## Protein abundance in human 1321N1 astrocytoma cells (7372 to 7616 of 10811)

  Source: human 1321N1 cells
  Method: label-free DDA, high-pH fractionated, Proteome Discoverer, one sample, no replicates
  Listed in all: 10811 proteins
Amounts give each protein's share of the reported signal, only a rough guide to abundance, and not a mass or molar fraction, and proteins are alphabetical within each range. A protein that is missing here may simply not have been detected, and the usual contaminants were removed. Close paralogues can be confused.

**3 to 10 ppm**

| gene | accession | name |
| --- | --- | --- |
| ABCA5 | Q8WWZ7 | Cholesterol transporter ABCA5 |
| ABCC2 | Q92887 | ATP-binding cassette sub-family C member 2 |
| ABCC6 | O95255 | ATP-binding cassette sub-family C member 6 |
| ACTMAP | Q5BKX5 | Actin maturation protease |
| AGPAT3 | Q9NRZ7 | 1-acyl-sn-glycerol-3-phosphate acyltransferase gamma |
| ANAPC10 | Q9UM13 | Anaphase-promoting complex subunit 10 |
| AP5M1 | Q9H0R1 | AP-5 complex subunit mu-1 |
| AP5S1 | Q9NUS5 | AP-5 complex subunit sigma-1 |
| ARHGAP24 | Q8N264 | Rho GTPase-activating protein 24 |
| ATPAF2 | Q8N5M1 | ATP synthase mitochondrial F1 complex assembly factor 2 |
| B3GNT3 | Q9Y2A9 | N-acetyllactosaminide beta-1,3-N-acetylglucosaminyltransferase 3 |
| B3GNTL1 | Q67FW5 | Queuosine-tRNA galactosyltransferase |
| B4GALT1 | P15291 | Beta-1,4-galactosyltransferase 1 |
| BAK1 | Q16611 | Bcl-2 homologous antagonist/killer |
| BBS2 | Q9BXC9 | BBSome complex member BBS2 |
| BDP1 | A6H8Y1 | Transcription factor TFIIIB component B'' homolog |
| BLOC1S5 | Q8TDH9 | Biogenesis of lysosome-related organelles complex 1 subunit 5 |
| BOLA1 | Q9Y3E2 | BolA-like protein 1 |
| BRI3BP | Q8WY22 | BRI3-binding protein |
| BRMS1 | Q9HCU9 | Breast cancer metastasis-suppressor 1 |
| C19orf12 | Q9NSK7 | Protein C19orf12 |
| CARD8 | Q9Y2G2 | Caspase recruitment domain-containing protein 8 |
| CCDC127 | Q96BQ5 | Coiled-coil domain-containing protein 127 |
| CCDC152 | Q4G0S7 | Coiled-coil domain-containing protein 152 |
| CCDC71L | Q8N9Z2 | Coiled-coil domain-containing protein 71L |
| CCDC85C | A6NKD9 | Coiled-coil domain-containing protein 85C |
| CCDC92 | Q53HC0 | Coiled-coil domain-containing protein 92 |
| CCNT2 | O60583 | Cyclin-T2 |
| CCNY | Q8ND76 | Cyclin-Y |
| CDC42EP4 | Q9H3Q1 | Cdc42 effector protein 4 |
| CDK8 | P49336 | Cyclin-dependent kinase 8 |
| CDS2 | O95674 | Phosphatidate cytidylyltransferase 2 |
| CERS5 | Q8N5B7 | Ceramide synthase 5 |
| CLCN6 | P51797 | H(+)/Cl(-) exchange transporter 6 |
| CMC1 | Q7Z7K0 | COX assembly mitochondrial protein homolog |
| CNTROB | Q8N137 | Centrobin |
| COA8 | Q96IL0 | Cytochrome c oxidase assembly factor 8 |
| COX16 | Q9P0S2 | Cytochrome c oxidase assembly protein COX16 homolog, mitochondrial |
| CPLANE1 | Q9H799 | Ciliogenesis and planar polarity effector 1 |
| CREB3L2 | Q70SY1 | Cyclic AMP-responsive element-binding protein 3-like protein 2 |
| CRY2 | Q49AN0 | Cryptochrome-2 |
| CTNND2 | Q9UQB3 | Catenin delta-2 |
| CWC15 | Q9P013 | Spliceosome-associated protein CWC15 homolog |
| CYP2S1 | Q96SQ9 | Cytochrome P450 2S1 |
| DAAM2 | Q86T65 | Disheveled-associated activator of morphogenesis 2 |
| DCAF5 | Q96JK2 | DDB1- and CUL4-associated factor 5 |
| DENND11 | A4D1U4 | DENN domain-containing protein 11 |
| DGKH | Q86XP1 | Diacylglycerol kinase eta |
| DHRS3 | O75911 | Short-chain dehydrogenase/reductase 3 |
| DKK3 | Q9UBP4 | Dickkopf-related protein 3 |
| DMAC2 | Q9NW81 | Distal membrane-arm assembly complex protein 2 |
| DPAGT1 | Q9H3H5 | UDP-N-acetylglucosamine--dolichyl-phosphate N-acetylglucosaminephosphotransferase |
| DPH3 | Q96FX2 | Diphthamide biosynthesis protein 3 |
| DSE | Q9UL01 | Dermatan-sulfate epimerase |
| EFR3B | Q9Y2G0 | Protein EFR3 homolog B |
| ENC1 | O14682 | Ectoderm-neural cortex protein 1 |
| FAM118A | Q9NWS6 | Protein FAM118A |
| FAM76B | Q5HYJ3 | Protein FAM76B |
| FBXO42 | Q6P3S6 | F-box only protein 42 |
| FBXW2 | Q9UKT8 | F-box/WD repeat-containing protein 2 |
| FGD1 | P98174 | FYVE, RhoGEF and PH domain-containing protein 1 |
| FKBPL | Q9UIM3 | FK506-binding protein-like |
| FRY | Q5TBA9 | Protein furry homolog |
| GALNT18 | Q6P9A2 | Polypeptide N-acetylgalactosaminyltransferase 18 |
| GATA6 | Q92908 | Transcription factor GATA-6 |
| GCSH | P23434 | Glycine cleavage system H protein, mitochondrial |
| GEMIN7 | Q9H840 | Gem-associated protein 7 |
| GPRASP2 | Q96D09 | G-protein coupled receptor-associated sorting protein 2 |
| GRK5 | P34947 | G protein-coupled receptor kinase 5 |
| GUCD1 | Q96NT3 | Protein GUCD1 |
| HOMER2 | Q9NSB8 | Homer protein homolog 2 |
| HYI | Q5T013 | Putative hydroxypyruvate isomerase |
| IFI44 | Q8TCB0 | Interferon-induced protein 44 |
| IFT46 | Q9NQC8 | Intraflagellar transport protein 46 homolog |
| IKZF4 | Q9H2S9 | Zinc finger protein Eos |
| IL17RA | Q96F46 | Interleukin-17 receptor A |
| IQSEC2 | Q5JU85 | IQ motif and SEC7 domain-containing protein 2 |
| ITGB1BP1 | O14713 | Integrin beta-1-binding protein 1 |
| ITGB3 | P05106 | Integrin beta-3 |
| KCNAB2 | Q13303 | Voltage-gated potassium channel subunit beta-2 |
| KLHDC2 | Q9Y2U9 | Kelch domain-containing protein 2 |
| KSR2 | Q6VAB6 | Kinase suppressor of Ras 2 |
| LCN2 | P80188 | Neutrophil gelatinase-associated lipocalin |
| LETM2 | Q2VYF4 | LETM1 domain-containing protein LETM2, mitochondrial |
| LPIN2 | Q92539 | Phosphatidate phosphatase LPIN2 |
| LRRC45 | Q96CN5 | Leucine-rich repeat-containing protein 45 |
| LZTS3 | O60299 | Leucine zipper putative tumor suppressor 3 |
| MANBA | O00462 | Beta-mannosidase |
| MAP3K11 | Q16584 | Mitogen-activated protein kinase kinase kinase 11 |
| MCOLN1 | Q9GZU1 | Mucolipin-1 |
| MED19 | A0JLT2 | Mediator of RNA polymerase II transcription subunit 19 |
| MGAT4B | Q9UQ53 | Alpha-1,3-mannosyl-glycoprotein 4-beta-N-acetylglucosaminyltransferase B |
| MNS1 | Q8NEH6 | Meiosis-specific nuclear structural protein 1 |
| MNT | Q99583 | Max-binding protein MNT |
| MTF1 | Q14872 | Metal regulatory transcription factor 1 |
| MUTYH | Q9UIF7 | Adenine DNA glycosylase |
| MX1 | P20591 | Interferon-induced GTP-binding protein Mx1 |
| NAT1 | P18440 | Arylamine N-acetyltransferase 1 |
| NDUFA11 | Q86Y39 | NADH dehydrogenase [ubiquinone] 1 alpha subcomplex subunit 11 |
| NEK4 | P51957 | Serine/threonine-protein kinase Nek4 |
| NPR2 | P20594 | Atrial natriuretic peptide receptor 2 |
| NRBP2 | Q9NSY0 | Nuclear receptor-binding protein 2 |
| OMA1 | Q96E52 | Metalloendopeptidase OMA1, mitochondrial |
| PCDH17 | O14917 | Protocadherin-17 |
| PCGF5 | Q86SE9 | Polycomb group RING finger protein 5 |
| PET100 | P0DJ07 | Protein PET100 homolog, mitochondrial |
| PEX16 | Q9Y5Y5 | Peroxisomal membrane protein PEX16 |
| PHLDA3 | Q9Y5J5 | Pleckstrin homology-like domain family A member 3 |
| PLSCR3 | Q9NRY6 | Phospholipid scramblase 3 |
| PM20D2 | Q8IYS1 | Xaa-Arg dipeptidase |
| POM121 | Q96HA1 | Nuclear envelope pore membrane protein POM 121 |
| PPP1R14C | Q8TAE6 | Protein phosphatase 1 regulatory subunit 14C |
| PPP4R4 | Q6NUP7 | Serine/threonine-protein phosphatase 4 regulatory subunit 4 |
| PRICKLE3 | O43900 | Prickle planar cell polarity protein 3 |
| PRKACB | P22694 | cAMP-dependent protein kinase catalytic subunit beta |
| PRR5 | P85299 | Proline-rich protein 5 |
| PXYLP1 | Q8TE99 | 2-phosphoxylose phosphatase 1 |
| PYGM | P11217 | Glycogen phosphorylase, muscle form |
| PYGO2 | Q9BRQ0 | Pygopus homolog 2 |
| RAC2 | P15153 | Ras-related C3 botulinum toxin substrate 2 |
| RARA | P10276 | Retinoic acid receptor alpha |
| RFXAP | O00287 | Regulatory factor X-associated protein |
| RNASET2 | O00584 | Ribonuclease T2 |
| RNF41 | Q9H4P4 | E3 ubiquitin-protein ligase NRDP1 |
| RRM2B | Q7LG56 | Ribonucleoside-diphosphate reductase subunit M2 B |
| RTN1 | Q16799 | Reticulon-1 |
| SEC61G | P60059 | Protein transport protein Sec61 subunit gamma |
| SEMA3A | Q14563 | Semaphorin-3A |
| SFT2D2 | O95562 | Vesicle transport protein SFT2B |
| SGK3 | Q96BR1 | Serine/threonine-protein kinase Sgk3 |
| SHLD2 | Q86V20 | Shieldin complex subunit 2 |
| SIAE | Q9HAT2 | Sialate O-acetylesterase |
| SLC15A4 | Q8N697 | Solute carrier family 15 member 4 |
| SLC23A2 | Q9UGH3 | Solute carrier family 23 member 2 |
| SLC26A6 | Q9BXS9 | Solute carrier family 26 member 6 |
| SLC6A9 | P48067 | Sodium- and chloride-dependent glycine transporter 1 |
| SLC9A6 | Q92581 | Sodium/hydrogen exchanger 6 |
| SMARCA1 | P28370 | SWI/SNF-related matrix-associated actin-dependent regulator of chromatin subfamily A member 1 |
| SPINT1 | O43278 | Kunitz-type protease inhibitor 1 |
| STRIP2 | Q9ULQ0 | Striatin-interacting protein 2 |
| STS | P08842 | Steryl-sulfatase |
| SUMO3 | P55854 | Small ubiquitin-related modifier 3 |
| TBC1D9 | Q6ZT07 | TBC1 domain family member 9 |
| TGIF2LX | Q8IUE1 | Homeobox protein TGIF2LX |
| THEM4 | Q5T1C6 | Acyl-coenzyme A thioesterase THEM4 |
| TIGD5 | Q53EQ6 | Tigger transposable element-derived protein 5 |
| TMEM68 | Q96MH6 | DGAT1/2-independent enzyme synthesizing storage lipids |
| TMT1A | Q9H8H3 | Thiol S-methyltransferase TMT1A |
| TPCN1 | Q9ULQ1 | Two pore channel protein 1 |
| TPST2 | O60704 | Protein-tyrosine sulfotransferase 2 |
| TRAPPC6A | O75865 | Trafficking protein particle complex subunit 6A |
| TRMT44 | Q8IYL2 | Probable tRNA (uracil-O(2)-)-methyltransferase |
| TSPAN14 | Q8NG11 | Tetraspanin-14 |
| TSPAN6 | O43657 | Tetraspanin-6 |
| TXNL4B | Q9NX01 | Thioredoxin-like protein 4B |
| UBE2L6 | O14933 | Ubiquitin/ISG15-conjugating enzyme E2 L6 |
| UBE3B | Q7Z3V4 | Ubiquitin-protein ligase E3B |
| UBTD2 | Q8WUN7 | Ubiquitin domain-containing protein 2 |
| URM1 | Q9BTM9 | Ubiquitin-related modifier 1 |
| VHL | P40337 | von Hippel-Lindau disease tumor suppressor |
| VILL | O15195 | Villin-like protein |
| WIPI1 | Q5MNZ9 | WD repeat domain phosphoinositide-interacting protein 1 |
| YPEL5 | P62699 | Protein yippee-like 5 |
| YY1AP1 | Q9H869 | YY1-associated protein 1 |
| ZBED4 | O75132 | Zinc finger BED domain-containing protein 4 |
| ZCCHC10 | Q8TBK6 | Zinc finger CCHC domain-containing protein 10 |
| ZMIZ2 | Q8NF64 | Zinc finger MIZ domain-containing protein 2 |
| ZNF335 | Q9H4Z2 | Zinc finger protein 335 |
| ZNF337 | Q9Y3M9 | Zinc finger protein 337 |
| ZNF460 | Q14592 | Zinc finger protein 460 |
| ZNF526 | Q8TF50 | Zinc finger protein 526 |
| ZNF875 | P10072 | Zinc finger protein 875 |

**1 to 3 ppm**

| symbol | protein id | description |
| --- | --- | --- |
| ATF1 | P18846 | Cyclic AMP-dependent transcription factor ATF-1 |
| ATP2A3 | Q93084 | Sarcoplasmic/endoplasmic reticulum calcium ATPase 3 |
| ATP5IF1 | Q9UII2 | ATPase inhibitor, mitochondrial |
| ATP7B | P35670 | Copper-transporting ATPase 2 |
| BICRAL | Q6AI39 | BRD4-interacting chromatin-remodeling complex-associated protein-like |
| BMPR1A | P36894 | Bone morphogenetic protein receptor type-1A |
| BTN3A2 | P78410 | Butyrophilin subfamily 3 member A2 |
| CADM1 | Q9BY67 | Cell adhesion molecule 1 |
| CAMKK1 | Q8N5S9 | Calcium/calmodulin-dependent protein kinase kinase 1 |
| CCDC28B | Q9BUN5 | Coiled-coil domain-containing protein 28B |
| CD74 | P04233 | HLA class II histocompatibility antigen gamma chain |
| CENATAC | Q86UT8 | Centrosomal AT-AC splicing factor |
| CENPA | P49450 | Histone H3-like centromeric protein A |
| CHTF8 | P0CG13 | Chromosome transmission fidelity protein 8 homolog |
| CYFIP2 | Q96F07 | Cytoplasmic FMR1-interacting protein 2 |
| DDX60L | Q5H9U9 | Probable ATP-dependent RNA helicase DDX60-like |
| DEDD | O75618 | Death effector domain-containing protein |
| DPP7 | Q9UHL4 | Dipeptidyl peptidase 2 |
| FAM241A | Q8N8J7 | Uncharacterized protein FAM241A |
| FASTK | Q14296 | Fas-activated serine/threonine kinase |
| G6PC3 | Q9BUM1 | Glucose-6-phosphatase 3 |
| GID4 | Q8IVV7 | Glucose-induced degradation protein 4 homolog |
| GPR180 | Q86V85 | Integral membrane protein GPR180 |
| HROB | Q8N3J3 | Homologous recombination OB-fold protein |
| HSPB2 | Q16082 | Heat shock protein beta-2 |
| KAT5 | Q92993 | Histone acetyltransferase KAT5 |
| KBTBD6 | Q86V97 | Kelch repeat and BTB domain-containing protein 6 |
| KCTD18 | Q6PI47 | BTB/POZ domain-containing protein KCTD18 |
| LRMDA | Q9H2I8 | Leucine-rich melanocyte differentiation-associated protein |
| LTBP3 | Q9NS15 | Latent-transforming growth factor beta-binding protein 3 |
| MFSD14B | Q5SR56 | Hippocampus abundant transcript-like protein 1 |
| MOCS1 | Q9NZB8 | Molybdenum cofactor biosynthesis protein 1 |
| MSANTD2 | Q6P1R3 | Myb/SANT-like DNA-binding domain-containing protein 2 |
| MTCL3 | Q5TF21 | Microtubule cross-linking factor 3 |
| MYO7B | Q6PIF6 | Unconventional myosin-VIIb |
| MYRIP | Q8NFW9 | Rab effector MyRIP |
| NKAP | Q8N5F7 | NF-kappa-B-activating protein |
| NRCAM | Q92823 | Neuronal cell adhesion molecule |
| NTAQ1 | Q96HA8 | Protein N-terminal glutamine amidohydrolase |
| PEX12 | O00623 | Peroxisome assembly protein 12 |
| PIP5K1C | O60331 | Phosphatidylinositol 4-phosphate 5-kinase type-1 gamma |
| POTEJ | P0CG39 | POTE ankyrin domain family member J |
| PPRC1 | Q5VV67 | Peroxisome proliferator-activated receptor gamma coactivator-related protein 1 |
| PTPRM | P28827 | Receptor-type tyrosine-protein phosphatase mu |
| RCAN1 | P53805 | Calcipressin-1 |
| RCHY1 | Q96PM5 | RING finger and CHY zinc finger domain-containing protein 1 |
| REEP4 | Q9H6H4 | Receptor expression-enhancing protein 4 |
| RGN | Q15493 | Regucalcin |
| SEPTIN5 | Q99719 | Septin-5 |
| SETD6 | Q8TBK2 | N-lysine methyltransferase SETD6 |
| SH3BP2 | P78314 | SH3 domain-binding protein 2 |
| SLC35F5 | Q8WV83 | Solute carrier family 35 member F5 |
| SNAI2 | O43623 | Zinc finger protein SNAI2 |
| SNRK | Q9NRH2 | SNF-related serine/threonine-protein kinase |
| SOS2 | Q07890 | Son of sevenless homolog 2 |
| SOX13 | Q9UN79 | Transcription factor SOX-13 |
| TATDN2 | Q93075 | 3'-5' RNA nuclease TATDN2 |
| TCEANC2 | Q96MN5 | Transcription elongation factor A N-terminal and central domain-containing protein 2 |
| TEPSIN | Q96N21 | AP-4 complex accessory subunit Tepsin |
| TJP3 | O95049 | Tight junction protein ZO-3 |
| TMEM183A | Q8IXX5 | Transmembrane protein 183A |
| TMEM185B | Q9H7F4 | Transmembrane protein 185B |
| TMEM248 | Q9NWD8 | Transmembrane protein 248 |
| TMEM39A | Q9NV64 | Transmembrane protein 39A |
| TRAF3IP1 | Q8TDR0 | TRAF3-interacting protein 1 |
| TRAF3IP2 | O43734 | E3 ubiquitin ligase TRAF3IP2 |
| TRIM22 | Q8IYM9 | E3 ubiquitin-protein ligase TRIM22 |
| TRIM29 | Q14134 | Tripartite motif-containing protein 29 |
| ULK1 | O75385 | Serine/threonine-protein kinase ULK1 |
| VGLL3 | A8MV65 | Transcription cofactor vestigial-like protein 3 |
| WWC2 | Q6AWC2 | Protein WWC2 |
| ZKSCAN4 | Q969J2 | Zinc finger protein with KRAB and SCAN domains 4 |
| ZNF771 | Q7L3S4 | Zinc finger protein 771 |